== At3g13990, GBF-interacting protein 1 N-terminal domain-containing protein in Arabidopsis thaliana ==

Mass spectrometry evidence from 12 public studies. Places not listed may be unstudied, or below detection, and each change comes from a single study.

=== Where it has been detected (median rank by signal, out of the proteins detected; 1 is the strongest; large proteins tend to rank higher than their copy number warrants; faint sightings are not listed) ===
cell suspension culture | no. 1100 of 4800 (1 study)
mature pollen | no. 1100 of 3700 (1 study)
seedling | no. 2500 of 5400 (4 studies, 1800 to 3200)
whole plant | no. 6500 of 10000 (1 study)

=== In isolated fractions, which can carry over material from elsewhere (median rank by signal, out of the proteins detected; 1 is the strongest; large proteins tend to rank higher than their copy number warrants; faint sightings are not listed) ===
cell suspension culture, soluble fraction | no. 1700 of 6000 (1 study)

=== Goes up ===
leaves of 28-day-old Arabidopsis thaliana plants; pNHP1 line vs wild type: 1.7-fold (n=3)
leaves of 28-day-old Arabidopsis thaliana plants; pNHP2 line vs wild type: 2.1-fold (n=3)

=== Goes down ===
Arabidopsis thaliana Col-0 plants; carbon starvation vs control with carbon: 8.6-fold (n=4)
Arabidopsis thaliana plants; carbon starvation vs control with carbon, in atg5 knockout: 9.1-fold (n=4)
Arabidopsis thaliana plants; carbon starvation vs control with carbon, in atg7 knockout: 9-fold (n=4)

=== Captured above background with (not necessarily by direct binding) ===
streptavidin-enriched biotinylated proteins from aerial parts of estradiol-induced transgenic Arabidopsis thaliana plants; MKK2-TurboID pull-down vs TurboID alone: quantified only in MKK2-TurboID (n=3)

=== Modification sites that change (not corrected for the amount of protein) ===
S448 phosphorylation (AT3G13990): Arabidopsis thaliana suspension cell cultures; phosphate vs phosphite: 6.2-fold lower (n=3)
S455 phosphorylation (AT3G13990): Arabidopsis thaliana suspension cell cultures; phosphate vs phosphate-starved: quantified only in starved (n=4)
S496 phosphorylation (AT3G13990): Arabidopsis thaliana suspension cell cultures; phosphate vs phosphate-starved: 2-fold higher (n=4)
S502 phosphorylation (AT3G13990): Arabidopsis thaliana suspension cell cultures; phosphate vs phosphate-starved: 2.3-fold higher (n=4)